== Gallus gallus FAM171A1, Family with sequence similarity 171 member A1 ==

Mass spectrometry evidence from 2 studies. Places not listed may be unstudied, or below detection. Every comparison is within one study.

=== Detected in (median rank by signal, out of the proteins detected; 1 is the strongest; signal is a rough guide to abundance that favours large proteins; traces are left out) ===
liver; #3500 of 5300 (1 study)

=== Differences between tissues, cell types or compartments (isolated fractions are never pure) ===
migrasomes (collagen) vs cell body — Gallus gallus embryo cells — 2.7-fold higher (n=3)
migrasomes (trypsin) vs cell body — Gallus gallus embryo cells — 2.2-fold higher (n=2)